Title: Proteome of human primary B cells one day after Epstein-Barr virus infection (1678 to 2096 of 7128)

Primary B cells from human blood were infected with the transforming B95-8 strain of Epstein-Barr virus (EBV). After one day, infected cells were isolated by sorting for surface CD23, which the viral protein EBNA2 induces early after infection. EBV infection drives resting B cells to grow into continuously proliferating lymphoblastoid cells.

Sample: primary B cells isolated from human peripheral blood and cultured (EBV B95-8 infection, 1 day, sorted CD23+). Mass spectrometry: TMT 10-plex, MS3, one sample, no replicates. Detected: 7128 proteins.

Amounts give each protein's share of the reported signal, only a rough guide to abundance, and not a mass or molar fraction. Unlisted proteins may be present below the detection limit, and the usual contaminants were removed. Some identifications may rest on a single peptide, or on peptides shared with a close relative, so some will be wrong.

gene	amount (ppm)
LCOR	170
PRKAA1	170
RPL34	170
HDAC5	170
IPO5	170
PRKD2	170
GMDS	170
GSS	170
QARS1	170
TRIM56	170
ARHGAP1	170
CABIN1	170
TBL3	170
ILK	170
DDX20	170
GSTK1	170
ATG16L1	170
RBM25	170
TIMM44	170
POGLUT1	170
CRAT	170
TRIM33	170
RFX1	170
PPP4R2	170
WAS	170
SERPINB6	170
EHBP1L1	170
POP1	170
NARS1	170
POLB	170
PNKP	170
MAP3K4	170
KIF13B	170
IDH1	170
GLRX3	170
USP36	170
NGLY1	170
NOP16	170
GGA2	170
SEC62	170
PTBP3	170
GPATCH1	170
BLOC1S3	170
NUMB	170
WDR36	170
WDR70	170
ALAD	170
KLC2	170
PCIF1	170
EXOC1	170
ZC3H7A	170
NADK2	170
SPCS2	170
OAS3	170
MOGS	170
RPS17	170
RAB14	170
PSMD13	160
FARSA	160
PDLIM1	160
ADPRS	160
NSD1	160
CAMK2G	160
FCHSD2	160
ARL8B	160
PDE12	160
TBC1D31	160
PPP5C	160
IQSEC1	160
NSRP1	160
CSNK2A2	160
BANP	160
ATP5IF1	160
PSMB10	160
CSNK1A1	160
KMT2E	160
NXF1	160
SP2	160
FN3KRP	160
FBXO38	160
ADD3	160
SNRPB	160
INO80	160
RIC8A	160
ABCE1	160
CPSF6	160
EBNA1BP2	160
OTUD4	160
SLC4A1AP	160
EFHD2	160
ERP44	160
ARAP1	160
MEN1	160
NDUFS4	160
SGPL1	160
RASA3	160
CEP57	160
AHSA1	160
EIF3D	160
PSMD9	160
PDP1	160
CORO7	160
RBL2	160
PPIE	160
MTMR1	160
ADSL	160
MAPRE2	160
GTF2B	160
RPSA	160
PRPF4	160
PIK3C2A	160
PRKRIP1	160
CHMP4A	160
ARPC1A	160
EDC4	160
AKNA	160
TRAPPC11	160
ELAVL1	160
H3-3A	160
PRCC	160
CD69	160
ZNF800	160
ERAP1	160
YBX3	160
ACSL4	160
TYK2	160
TASOR2	160
SMPD4	160
NT5C3A	160
ERCC3	160
PGD	160
UNC93B1	160
RPL19	160
ZBTB14	160
BPNT1	160
TSPYL1	160
PTGES2	160
ARIH1	160
SEPTIN6	160
CCDC124	160
VBP1	160
LYAR	160
WDR5	160
CHD8	160
IRF9	160
RABL6	160
MCM6	160
GUSB	160
CNPY3	160
TERF2IP	160
RNH1	160
MESD	160
VPS11	160
TICAM2	160
IRF2BPL	160
UQCRB	160
STT3B	160
DYNC1I2	160
SPECC1L	160
SMARCA1	160
RAE1	160
CBLL1	160
ZMYM2	160
DOP1B	160
TKFC	160
TNIK	160
RBM12B	150
PNPT1	150
APMAP	150
HVCN1	150
AIDA	150
SSRP1	150
KDM1A	150
CEBPZ	150
ABRAXAS1	150
MICU1	150
NUP160	150
HCK	150
ARGLU1	150
TAF7	150
SEPTIN11	150
NFX1	150
PPIL2	150
SATB1	150
DDAH2	150
NR2C2	150
DAP	150
UBA7	150
NUP54	150
PQBP1	150
NELFA	150
ATP8A1	150
ATP5PO	150
SUGT1	150
MVP	150
PCNA	150
ZC3H7B	150
DYRK1A	150
FRG1	150
APIP	150
PPP1CA	150
PDLIM5	150
ZCCHC8	150
AKAP8L	150
BRD1	150
INPPL1	150
MFAP1	150
MX1	150
POLR1E	150
SCYL2	150
GIT1	150
ZNF276	150
TBC1D10C	150
TDRD7	150
BRD8	150
TNIP1	150
EHD4	150
TUBGCP3	150
RAB21	150
API5	150
GNB1	150
SNU13	150
RRP9	150
BRD9	150
DRG2	150
OSBPL11	150
EIF3J	150
CCS	150
DENND2D	150
CHMP2B	150
CCDC25	150
SPG11	150
SH3GLB1	150
KMT2C	150
MTM1	150
PRKACB	150
PLEKHF2	150
PRKACA	150
ZPR1	150
YARS2	150
CERT1	150
SNAP29	150
ATP6V1D	150
STK39	150
POLR3C	150
VDAC1	150
TUT7	150
TAX1BP1	150
GNL3L	150
RIPK3	150
RNASEH2A	150
SMC5	150
ARID5B	150
UBL5	150
SPAG7	150
KLC1	150
DDHD2	150
TBC1D15	150
NAPG	150
STAT3	150
RFX5	150
FCHSD1	150
MROH1	150
ERI3	150
TRIM25	150
CPT1A	150
TPD52L2	150
CAVIN2	150
ADGRE5	150
HERC4	150
COG6	150
TGFBRAP1	150
BYSL	150
DPP9	150
ERC1	150
ECI1	150
MTIF2	150
SREK1	150
PRR12	150
MTMR14	150
ARB2A	150
GPR183	150
UIMC1	150
KRR1	150
NDUFB6	150
ATP6V0A1	150
NEK1	150
RAD23A	150
SUZ12	150
WDSUB1	150
MEF2C	150
TBC1D23	150
TUBGCP2	150
KDM2B	150
PPIL3	150
KDM6B	150
POLR1B	150
ATP11B	150
DHRS4	150
CLEC16A	150
RABGAP1L	150
RBM34	150
KYNU	150
NFYC	150
FYCO1	150
ZBTB11	150
TIAL1	150
CMTR2	150
KIF3B	150
RP9	150
NR4A3	140
EIF2A	140
AFG2A	140
KIAA1143	140
RPL27	140
KPNA6	140
BCKDHB	140
ZMAT2	140
TXNL1	140
JPT2	140
SAMHD1	140
RAB39B	140
ZNF787	140
GFPT1	140
DHRS7	140
NDUFV3	140
CHKB	140
ACAP1	140
TBC1D22A	140
SLC44A2	140
GPKOW	140
BRD2	140
MSRA	140
SF3B5	140
SNRPGP15	140
NCK1	140
ALDH18A1	140
RAB1B	140
ATF7IP	140
LHPP	140
GNB2	140
TARS3	140
SLC25A1	140
UTP15	140
VTA1	140
SRSF6	140
SMARCAD1	140
ABCB1	140
OGT	140
STXBP3	140
KIN	140
RESF1	140
PWP2	140
EXOC6	140
GHITM	140
HECTD4	140
SMG7	140
MOB1B	140
ATAD3B	140
ATP5F1E	140
RHOT1	140
XPO7	140
PAXBP1	140
OGFR	140
AIFM1	140
DCK	140
LPP	140
SPRYD4	140
ENOPH1	140
ETFDH	140
LSM6	140
NMI	140
DNAJB11	140
MRPL3	140
NDUFS7	140
RIPK1	140
PPM1A	140
IFIH1	140
RRP1	140
PPP6C	140
EWSR1	140
PLCB2	140
SARS2	140
CCDC22	140
CTSH	140
LIMD1	140
BANF1	140
SRSF9	140
CIZ1	140
WDR81	140
NOL10	140
EXOC8	140
SIRT1	140
CTNND1	140
AKAP17A	140
ORC2	140
SRSF11	140
NEPRO	140
PPP2R5A	140
CASP8	140
MCM3	140
KDM6A	140
KIF20B	140
SEC63	140
REEP5	140
NSMAF	140
IDH3G	140
OTUB1	140
MLYCD	140
MAP7D1	140
PRPF18	140
MMUT	140
RPTOR	140
MCU	140
DTNBP1	140
USP39	140
MIER1	140
MOB3A	140
DBR1	140